Title: PGM1, V-type proton ATPase subunit B, brain isoform in Felis catus

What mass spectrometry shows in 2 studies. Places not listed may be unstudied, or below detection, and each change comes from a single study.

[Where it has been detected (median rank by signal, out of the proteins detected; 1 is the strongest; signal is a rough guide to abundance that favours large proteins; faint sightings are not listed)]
- renal cortex: rank 230 of 2600 (1 study)
- renal medulla: rank 240 of 2400 (1 study)
- heart: rank 120 of 530 (1 study)